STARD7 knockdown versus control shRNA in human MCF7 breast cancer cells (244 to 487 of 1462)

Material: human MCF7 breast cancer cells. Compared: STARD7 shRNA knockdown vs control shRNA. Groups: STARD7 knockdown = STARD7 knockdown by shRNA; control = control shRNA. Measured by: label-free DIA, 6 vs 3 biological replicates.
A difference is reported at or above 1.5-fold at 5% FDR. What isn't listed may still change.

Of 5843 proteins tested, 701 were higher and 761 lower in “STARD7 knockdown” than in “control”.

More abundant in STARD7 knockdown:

| gene name | protein id | description | fold change | same direction in |
| --- | --- | --- | --- | --- |
| B3GAT3 | O94766 | Galactosylgalactosylxylosylprotein 3-beta-glucuronosyltransferase 3 | 2.3× | 6/6 |
| DDX59 | Q5T1V6 | Probable ATP-dependent RNA helicase DDX59 | 2.2× | 6/6 |
| SCARB2 | Q14108 | Lysosome membrane protein 2 | 2.2× | 6/6 |
| NUCB2 | P80303 | Nucleobindin-2 | 2.2× | 6/6 |
| BCAS1 | O75363 | Breast carcinoma-amplified sequence 1 | 2.2× | 6/6 |
| ACVR1 | Q04771 | Activin receptor type-1 | 2.2× | 6/6 |
| SCFD1 | Q8WVM8 | Sec1 family domain-containing protein 1 | 2.2× | 6/6 |
| CDKN1B | P46527 | Cyclin-dependent kinase inhibitor 1B | 2.2× | 6/6 |
| DHRS7B | Q6IAN0 | Dehydrogenase/reductase SDR family member 7B | 2.2× | 6/6 |
| ZFYVE1 | Q9HBF4 | Zinc finger FYVE domain-containing protein 1 | 2.2× | 6/6 |
| PDZD8 | Q8NEN9 | PDZ domain-containing protein 8 | 2.2× | 6/6 |
| SP100 | P23497 | Nuclear autoantigen Sp-100 | 2.2× | 6/6 |
| C2orf76 | Q3KRA6 | UPF0538 protein C2orf76 | 2.2× | 6/6 |
| ASAH1 | Q13510 | Acid ceramidase | 2.2× | 6/6 |
| SLC11A2 | P49281 | Natural resistance-associated macrophage protein 2 | 2.2× | 3/3 |
| TMBIM6 | P55061 | Bax inhibitor 1 | 2.2× | 6/6 |
| NECTIN4 | Q96NY8 | Nectin-4 | 2.2× | 6/6 |
| RUFY2 | Q8WXA3 | RUN and FYVE domain-containing protein 2 | 2.2× | 6/6 |
| RAB12 | Q6IQ22 | Ras-related protein Rab-12 | 2.2× | 6/6 |
| SYNJ2BP | P57105 | Synaptojanin-2-binding protein | 2.2× | 6/6 |
| LLGL2 | Q6P1M3 | LLGL scribble cell polarity complex component 2 | 2.2× | 6/6 |
| LGMN | Q99538 | Legumain | 2.2× | 6/6 |
| PODXL2 | Q9NZ53 | Podocalyxin-like protein 2 | 2.2× | 6/6 |
| TRIM4 | Q9C037 | E3 ubiquitin-protein ligase TRIM4 | 2.2× | 6/6 |
| KRTCAP3 | Q53RY4 | Keratinocyte-associated protein 3 | 2.2× | 5/5 |
| GDE1 | Q9NZC3 | Glycerophosphodiester phosphodiesterase 1 | 2.2× | 6/6 |
| BNIP3 | Q12983 | BCL2/adenovirus E1B 19 kDa protein-interacting protein 3 | 2.2× | 6/6 |
| TEPSIN | Q96N21 | AP-4 complex accessory subunit Tepsin | 2.2× | 6/6 |
| SIGIRR | Q6IA17 | Single Ig IL-1-related receptor | 2.2× | 6/6 |
| SYTL4 | Q96C24 | Synaptotagmin-like protein 4 | 2.1× | 6/6 |
| ANXA6 | P08133 | Annexin A6 | 2.1× | 6/6 |
| SDC4 | P31431 | Syndecan-4 | 2.1× | 6/6 |
| CCDC90B | Q9GZT6 | Coiled-coil domain-containing protein 90B, mitochondrial | 2.1× | 6/6 |
| ACSS1 | Q9NUB1 | Acetyl-coenzyme A synthetase 2-like, mitochondrial | 2.1× | 6/6 |
| POGLUT1 | Q8NBL1 | Protein O-glucosyltransferase 1 | 2.1× | 6/6 |
| PTRHD1 | Q6GMV3 | Putative peptidyl-tRNA hydrolase PTRHD1 | 2.1× | 6/6 |
| CD9 | P21926 | CD9 antigen | 2.1× | 6/6 |
| PEX19 | P40855 | Peroxisomal biogenesis factor 19 | 2.1× | 6/6 |
| PLCG2 | P16885 | 1-phosphatidylinositol 4,5-bisphosphate phosphodiesterase gamma-2 | 2.1× | 6/6 |
| TAB3 | Q8N5C8 | TGF-beta-activated kinase 1 and MAP3K7-binding protein 3 | 2.1× | 6/6 |
| WDR47 | O94967 | WD repeat-containing protein 47 | 2.1× | 6/6 |
| STIM1 | Q13586 | Stromal interaction molecule 1 | 2.1× | 6/6 |
| STXBP1 | P61764 | Syntaxin-binding protein 1 | 2.1× | 6/6 |
| PPL | O60437 | Periplakin | 2.1× | 6/6 |
| DDX41 | Q9UJV9 | Probable ATP-dependent RNA helicase DDX41 | 2.1× | 6/6 |
| RAB4B | P61018 | Ras-related protein Rab-4B | 2.1× | 6/6 |
| HBP1 | O60381 | HMG box-containing protein 1 | 2.1× | 6/6 |
| SOD1 | P00441 | Superoxide dismutase [Cu-Zn] | 2.1× | 6/6 |
| ARB2A | Q8WUF8 | Cotranscriptional regulator ARB2A | 2.1× | 6/6 |
| CFDP1 | Q9UEE9 | Craniofacial development protein 1 | 2.1× | 6/6 |
| EXOC6B | Q9Y2D4 | Exocyst complex component 6B | 2.1× | 6/6 |
| OPTN | Q96CV9 | Optineurin | 2.1× | 6/6 |
| PRKAR2A | P13861 | cAMP-dependent protein kinase type II-alpha regulatory subunit | 2.1× | 6/6 |
| SUMF1 | Q8NBK3 | Formylglycine-generating enzyme | 2.1× | 6/6 |
| BTD | P43251 | Biotinidase | 2.1× | 6/6 |
| STX3 | Q13277 | Syntaxin-3 | 2.1× | 6/6 |
| CIRBP | Q14011 | Cold-inducible RNA-binding protein | 2.1× | 6/6 |
| ATP8B1 | O43520 | Phospholipid-transporting ATPase IC | 2.1× | 6/6 |
| SYTL1 | Q8IYJ3 | Synaptotagmin-like protein 1 | 2.1× | 6/6 |
| LAMB2 | P55268 | Laminin subunit beta-2 | 2.1× | 6/6 |
| TUSC3 | Q13454 | Dolichyl-diphosphooligosaccharide--protein glycosyltransferase subunit TUSC3 | 2.1× | 6/6 |
| AP3B2 | Q13367 | AP-3 complex subunit beta-2 | 2.1× | 6/6 |
| ZFC3H1 | O60293 | Zinc finger C3H1 domain-containing protein | 2.1× | 6/6 |
| TCTN3 | Q6NUS6 | Tectonic-3 | 2.1× | 6/6 |
| GOLGA4 | Q13439 | Golgin subfamily A member 4 | 2.1× | 6/6 |
| SUCO | Q9UBS9 | SUN domain-containing ossification factor | 2.1× | 6/6 |
| S100A13 | Q99584 | Protein S100-A13 | 2.1× | 6/6 |
| LAMB3 | Q13751 | Laminin subunit beta-3 | 2.1× | 6/6 |
| APPL2 | Q8NEU8 | DCC-interacting protein 13-beta | 2.1× | 6/6 |
| GALC | P54803 | Galactocerebrosidase | 2.1× | 6/6 |
| TACSTD2 | P09758 | Tumor-associated calcium signal transducer 2 | 2× | 6/6 |
| MECP2 | P51608 | Methyl-CpG-binding protein 2 | 2× | 6/6 |
| HSDL1 | Q3SXM5 | Inactive hydroxysteroid dehydrogenase-like protein 1 | 2× | 6/6 |
| TMEM30B | Q3MIR4 | Cell cycle control protein 50B | 2× | 6/6 |
| AGA | P20933 | N(4)-(beta-N-acetylglucosaminyl)-L-asparaginase | 2× | 6/6 |
| DDB2 | Q92466 | DNA damage-binding protein 2 | 2× | 6/6 |
| MIA3 | Q5JRA6 | Transport and Golgi organization protein 1 homolog | 2× | 6/6 |
| GHDC | Q8N2G8 | GH3 domain-containing protein | 2× | 6/6 |
| EPHB3 | P54753 | Ephrin type-B receptor 3 | 2× | 6/6 |
| LIG4 | P49917 | DNA ligase 4 | 2× | 6/6 |
| ETFRF1 | Q6IPR1 | Electron transfer flavoprotein regulatory factor 1 | 2× | 6/6 |
| VTI1A | Q96AJ9 | Vesicle transport through interaction with t-SNAREs homolog 1A | 2× | 6/6 |
| NR3C1 | P04150 | Glucocorticoid receptor | 2× | 6/6 |
| RETSAT | Q6NUM9 | All-trans-retinol 13,14-reductase | 2× | 6/6 |
| PTK7 | Q13308 | Inactive tyrosine-protein kinase 7 | 2× | 6/6 |
| TMEM87A | Q8NBN3 | Transmembrane protein 87A | 2× | 6/6 |
| RTN2 | O75298 | Reticulon-2 | 2× | 6/6 |
| B4GAT1 | O43505 | Beta-1,4-glucuronyltransferase 1 | 2× | 6/6 |
| CDC42SE2 | Q9NRR3 | CDC42 small effector protein 2 | 2× | 6/6 |
| GMPR2 | Q9P2T1 | GMP reductase 2 | 2× | 6/6 |
| PSAP | P07602 | Prosaposin | 2× | 6/6 |
| CYB5A | P00167 | Cytochrome b5 | 2× | 6/6 |
| GNS | P15586 | N-acetylglucosamine-6-sulfatase | 2× | 6/6 |
| RNASET2 | O00584 | Ribonuclease T2 | 2× | 6/6 |
| PCTP | Q9UKL6 | Phosphatidylcholine transfer protein | 2× | 6/6 |
| HPF1 | Q9NWY4 | Histone PARylation factor 1 | 2× | 6/6 |
| RAB27B | O00194 | Ras-related protein Rab-27B | 2× | 6/6 |
| ATP8B2 | P98198 | Phospholipid-transporting ATPase ID | 2× | 6/6 |
| RB1CC1 | Q8TDY2 | RB1-inducible coiled-coil protein 1 | 2× | 6/6 |
| IGSF8 | Q969P0 | Immunoglobulin superfamily member 8 | 2× | 6/6 |
| DNAJC5 | Q9H3Z4 | DnaJ homolog subfamily C member 5 | 2× | 4/4 |
| CLIC3 | O95833 | Chloride intracellular channel protein 3 | 2× | 6/6 |
| ARL15 | Q9NXU5 | ADP-ribosylation factor-like protein 15 | 2× | 6/6 |
| RICTOR | Q6R327 | Rapamycin-insensitive companion of mTOR | 2× | 6/6 |
| ASB9 | Q96DX5 | Ankyrin repeat and SOCS box protein 9 | 2× | 6/6 |
| PHLDA3 | Q9Y5J5 | Pleckstrin homology-like domain family A member 3 | 2× | 6/6 |
| LIMA1 | Q9UHB6 | LIM domain and actin-binding protein 1 | 1.9× | 6/6 |
| RABL6 | Q3YEC7 | Rab-like protein 6 | 1.9× | 6/6 |
| THEM4 | Q5T1C6 | Acyl-coenzyme A thioesterase THEM4 | 1.9× | 6/6 |
| CHPF | Q8IZ52 | Chondroitin sulfate synthase 2 | 1.9× | 6/6 |
| APMAP | Q9HDC9 | Adipocyte plasma membrane-associated protein | 1.9× | 6/6 |
| SELENBP1 | Q13228 | Methanethiol oxidase | 1.9× | 6/6 |
| DPP7 | Q9UHL4 | Dipeptidyl peptidase 2 | 1.9× | 6/6 |
| STX18 | Q9P2W9 | Syntaxin-18 | 1.9× | 6/6 |
| CUL5 | Q93034 | Cullin-5 | 1.9× | 6/6 |
| CLDN7 | O95471 | Claudin-7 | 1.9× | 6/6 |
| IFT22 | Q9H7X7 | Intraflagellar transport protein 22 homolog | 1.9× | 5/5 |
| NKAP | Q8N5F7 | NF-kappa-B-activating protein | 1.9× | 6/6 |
| PHF6 | Q8IWS0 | PHD finger protein 6 | 1.9× | 6/6 |
| SEPTIN5 | Q99719 | Septin-5 | 1.9× | 6/6 |
| RETREG3 | Q86VR2 | Reticulophagy regulator 3 | 1.9× | 6/6 |
| ARSA | P15289 | Arylsulfatase A | 1.9× | 5/5 |

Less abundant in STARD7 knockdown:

| gene | accession | description | fold change | same direction in |
| --- | --- | --- | --- | --- |
| SLC7A2 | P52569 | Cationic amino acid transporter 2 | 2.9× | 6/6 |
| CYTH1 | Q15438 | Cytohesin-1 | 2.9× | 5/5 |
| KIF23 | Q02241 | Kinesin-like protein KIF23 | 2.8× | 6/6 |
| ZNF609 | O15014 | Zinc finger protein 609 | 2.8× | 6/6 |
| ARID2 | Q68CP9 | AT-rich interactive domain-containing protein 2 | 2.8× | 6/6 |
| MRTFA | Q969V6 | Myocardin-related transcription factor A | 2.8× | 3/3 |
| DCDC2 | Q9UHG0 | Doublecortin domain-containing protein 2 | 2.8× | 6/6 |
| CREBBP | Q92793 | CREB-binding protein | 2.8× | 6/6 |
| ARID1A | O14497 | AT-rich interactive domain-containing protein 1A | 2.8× | 6/6 |
| KPNA2 | P52292 | Importin subunit alpha-1 | 2.8× | 6/6 |
| DCAF16 | Q9NXF7 | DDB1- and CUL4-associated factor 16 | 2.8× | 6/6 |
| PRKAR1A | P10644 | cAMP-dependent protein kinase type I-alpha regulatory subunit | 2.8× | 6/6 |
| CIT | O14578 | Citron Rho-interacting kinase | 2.8× | 6/6 |
| GFRA1 | P56159 | GDNF family receptor alpha-1 | 2.8× | 6/6 |
| TIA1 | P31483 | Cytotoxic granule associated RNA binding protein TIA1 | 2.8× | 6/6 |
| CCDC71 | Q8IV32 | Coiled-coil domain-containing protein 71 | 2.8× | 6/6 |
| EP300 | Q09472 | Histone acetyltransferase p300 | 2.8× | 6/6 |
| TWF1 | Q12792 | Twinfilin-1 | 2.7× | 6/6 |
| CEP55 | Q53EZ4 | Centrosomal protein of 55 kDa | 2.7× | 6/6 |
| EPHA2 | P29317 | Ephrin type-A receptor 2 | 2.7× | 4/4 |
| FOXK2 | Q01167 | Forkhead box protein K2 | 2.7× | 6/6 |
| ZNF48 | Q96MX3 | Zinc finger protein 48 | 2.7× | 6/6 |
| DLGAP5 | Q15398 | Disks large-associated protein 5 | 2.7× | 6/6 |
| USP36 | Q9P275 | Ubiquitin carboxyl-terminal hydrolase 36 | 2.7× | 6/6 |
| UTP20 | O75691 | Small subunit processome component 20 homolog | 2.7× | 6/6 |
| SLC7A1 | P30825 | High affinity cationic amino acid transporter 1 | 2.7× | 6/6 |
| RAD18 | Q9NS91 | E3 ubiquitin-protein ligase RAD18 | 2.7× | 6/6 |
| BRD4 | O60885 | Bromodomain-containing protein 4 | 2.7× | 6/6 |
| NOLC1 | Q14978 | Nucleolar and coiled-body phosphoprotein 1 | 2.7× | 6/6 |
| NOB1 | Q9ULX3 | RNA-binding protein NOB1 | 2.7× | 6/6 |
| ZNF592 | Q92610 | Zinc finger protein 592 | 2.7× | 6/6 |
| RBM38 | Q9H0Z9 | RNA-binding protein 38 | 2.7× | 6/6 |
| LARP1 | Q6PKG0 | La-related protein 1 | 2.7× | 6/6 |
| THBS1 | P07996 | Thrombospondin-1 | 2.7× | 6/6 |
| GNG12 | Q9UBI6 | Guanine nucleotide-binding protein G(I)/G(S)/G(O) subunit gamma-12 | 2.6× | 6/6 |
| ECT2 | Q9H8V3 | Protein ECT2 | 2.6× | 2/2 |
| SQLE | Q14534 | Squalene monooxygenase | 2.6× | 6/6 |
| POM121C | A8CG34 | Nuclear envelope pore membrane protein POM 121C | 2.6× | 6/6 |
| PYGO2 | Q9BRQ0 | Pygopus homolog 2 | 2.6× | 4/4 |
| HSPB8 | Q9UJY1 | Heat shock protein beta-8 | 2.6× | 6/6 |
| CST3 | P01034 | Cystatin-C | 2.6× | 6/6 |
| XXYLT1 | Q8NBI6 | Xyloside xylosyltransferase 1 | 2.6× | 5/5 |
| BCL3 | P20749 | B-cell lymphoma 3 protein | 2.6× | 2/2 |
| EIF4G1 | Q04637 | Eukaryotic translation initiation factor 4 gamma 1 | 2.6× | 6/6 |
| GREB1 | Q4ZG55 | Protein GREB1 | 2.6× | 6/6 |
| PACS1 | Q6VY07 | Phosphofurin acidic cluster sorting protein 1 | 2.6× | 6/6 |
| UBE2T | Q9NPD8 | Ubiquitin-conjugating enzyme E2 T | 2.6× | 3/3 |
| CACNB3 | P54284 | Voltage-dependent L-type calcium channel subunit beta-3 | 2.6× | 6/6 |
| MBD3 | O95983 | Methyl-CpG-binding domain protein 3 | 2.6× | 6/6 |
| UBAP2 | Q5T6F2 | Ubiquitin-associated protein 2 | 2.5× | 6/6 |
| STC2 | O76061 | Stanniocalcin-2 | 2.5× | 6/6 |
| FADS2 | O95864 | Acyl-CoA 6-desaturase | 2.5× | 6/6 |
| PALLD | Q8WX93 | Palladin | 2.5× | 6/6 |
| NUBP1 | P53384 | Cytosolic Fe-S cluster assembly factor NUBP1 | 2.5× | 6/6 |
| NPNT | Q6UXI9 | Nephronectin | 2.5× | 6/6 |
| BCL9L | Q86UU0 | B-cell CLL/lymphoma 9-like protein | 2.5× | 6/6 |
| ATAD2 | Q6PL18 | ATPase family AAA domain-containing protein 2 | 2.5× | 6/6 |
| IMPDH1 | P20839 | Inosine-5'-monophosphate dehydrogenase 1 | 2.5× | 6/6 |
| MCUB | Q9NWR8 | Calcium uniporter regulatory subunit MCUb, mitochondrial | 2.5× | 5/5 |
| RFX1 | P22670 | MHC class II regulatory factor RFX1 | 2.5× | 6/6 |
| IRX1 | P78414 | Iroquois-class homeodomain protein IRX-1 | 2.5× | 3/3 |
| SMARCA4 | P51532 | SWI/SNF-related matrix-associated actin-dependent regulator of chromatin subfamily A member 4 | 2.4× | 6/6 |
| MEF2D | Q14814 | Myocyte-specific enhancer factor 2D | 2.4× | 6/6 |
| AGAP1 | Q9UPQ3 | Arf-GAP with GTPase, ANK repeat and PH domain-containing protein 1 | 2.4× | 4/4 |
| CHAF1A | Q13111 | Chromatin assembly factor 1 subunit A | 2.4× | 6/6 |
| POLE2 | P56282 | DNA polymerase epsilon subunit 2 | 2.4× | 2/2 |
| MTSS2 | Q765P7 | Protein MTSS 2 | 2.4× | 6/6 |
| TSR3 | Q9UJK0 | 18S rRNA aminocarboxypropyltransferase | 2.4× | 6/6 |
| FAM83B | Q5T0W9 | Protein FAM83B | 2.4× | 6/6 |
| RTN4 | Q9NQC3 | Reticulon-4 | 2.4× | 6/6 |
| SHKBP1 | Q8TBC3 | SH3KBP1-binding protein 1 | 2.4× | 6/6 |
| CDC42SE1 | Q9NRR8 | CDC42 small effector protein 1 | 2.4× | 6/6 |
| BLM | P54132 | RecQ-like DNA helicase BLM | 2.4× | 6/6 |
| DHX33 | Q9H6R0 | ATP-dependent RNA helicase DHX33 | 2.4× | 6/6 |
| STAU2 | Q9NUL3 | Double-stranded RNA-binding protein Staufen homolog 2 | 2.4× | 6/6 |
| DERPC | P0CG12 | Decreased expression in renal and prostate cancer protein | 2.4× | 6/6 |
| PRC1 | O43663 | Protein regulator of cytokinesis 1 | 2.4× | 6/6 |
| LIG1 | P18858 | DNA ligase 1 | 2.4× | 6/6 |
| NSD3 | Q9BZ95 | Histone-lysine N-methyltransferase NSD3 | 2.4× | 6/6 |
| TIMELESS | Q9UNS1 | Protein timeless homolog | 2.4× | 6/6 |
| WNK2 | Q9Y3S1 | Serine/threonine-protein kinase WNK2 | 2.3× | 3/3 |
| LMX1B | O60663 | LIM homeobox transcription factor 1-beta | 2.3× | 6/6 |
| POLR2I | P36954 | DNA-directed RNA polymerase II subunit RPB9 | 2.3× | 6/6 |
| TRIP6 | Q15654 | Thyroid receptor-interacting protein 6 | 2.3× | 6/6 |
| MUC5B | Q9HC84 | Mucin-5B | 2.3× | 6/6 |
| FOXK1 | P85037 | Forkhead box protein K1 | 2.3× | 6/6 |
| SMARCC1 | Q92922 | SWI/SNF complex subunit SMARCC1 | 2.3× | 6/6 |
| FKBP8 | Q14318 | Peptidyl-prolyl cis-trans isomerase FKBP8 | 2.3× | 6/6 |
| BOD1 | Q96IK1 | Biorientation of chromosomes in cell division protein 1 | 2.3× | 6/6 |
| RGL2 | O15211 | Ral guanine nucleotide dissociation stimulator-like 2 | 2.3× | 4/4 |
| MAML1 | Q92585 | Mastermind-like protein 1 | 2.3× | 3/3 |
| POM121 | Q96HA1 | Nuclear envelope pore membrane protein POM 121 | 2.3× | 6/6 |
| CHD8 | Q9HCK8 | Chromodomain-helicase-DNA-binding protein 8 | 2.3× | 6/6 |
| DMD | P11532 | Dystrophin | 2.3× | 6/6 |
| NCBP2AS2 | Q69YL0 | Protein NCBP2AS2 | 2.3× | 6/6 |
| MCRIP2 | Q9BUT9 | MAPK regulated corepressor interacting protein 2 | 2.3× | 6/6 |
| KIF20B | Q96Q89 | Kinesin-like protein KIF20B | 2.3× | 2/2 |
| G3BP1 | Q13283 | Ras GTPase-activating protein-binding protein 1 | 2.3× | 6/6 |
| CAPRIN1 | Q14444 | Caprin-1 | 2.3× | 6/6 |
| KIF4A | O95239 | Chromosome-associated kinesin KIF4A | 2.3× | 6/6 |
| WDHD1 | O75717 | WD repeat and HMG-box DNA-binding protein 1 | 2.3× | 6/6 |
| ZC3H3 | Q8IXZ2 | Zinc finger CCCH domain-containing protein 3 | 2.2× | 6/6 |
| PHF10 | Q8WUB8 | PHD finger protein 10 | 2.2× | 6/6 |
| DNASE2 | O00115 | Deoxyribonuclease-2-alpha | 2.2× | 6/6 |
| SPDL1 | Q96EA4 | Protein Spindly | 2.2× | 3/3 |
| IGF2BP2 | Q9Y6M1 | Insulin-like growth factor 2 mRNA-binding protein 2 | 2.2× | 6/6 |
| SMARCE1 | Q969G3 | SWI/SNF-related matrix-associated actin-dependent regulator of chromatin subfamily E member 1 | 2.2× | 6/6 |
| SAMD4B | Q5PRF9 | Protein Smaug homolog 2 | 2.2× | 6/6 |
| SMARCD1 | Q96GM5 | SWI/SNF-related matrix-associated actin-dependent regulator of chromatin subfamily D member 1 | 2.2× | 6/6 |
| NSD2 | O96028 | Histone-lysine N-methyltransferase NSD2 | 2.2× | 6/6 |
| ATF7IP | Q6VMQ6 | Activating transcription factor 7-interacting protein 1 | 2.2× | 6/6 |
| BRIP1 | Q9BX63 | Fanconi anemia group J protein | 2.2× | 4/4 |
| SPC25 | Q9HBM1 | Kinetochore protein Spc25 | 2.2× | 4/4 |
| SCD | O00767 | Stearoyl-CoA desaturase | 2.2× | 6/6 |
| DCAF1 | Q9Y4B6 | DDB1- and CUL4-associated factor 1 | 2.2× | 6/6 |
| SH3BP1 | Q9Y3L3 | SH3 domain-binding protein 1 | 2.2× | 5/5 |
| L1CAM | P32004 | Neural cell adhesion molecule L1 | 2.2× | 6/6 |
| SAP30 | O75446 | Histone deacetylase complex subunit SAP30 | 2.2× | 6/6 |
| GON4L | Q3T8J9 | GON-4-like protein | 2.2× | 2/2 |
| REL | Q04864 | Proto-oncogene c-Rel | 2.2× | 6/6 |
| NFIC | P08651 | Nuclear factor 1 C-type | 2.2× | 6/6 |
| MAT2B | Q9NZL9 | Methionine adenosyltransferase 2 subunit beta | 2.2× | 6/6 |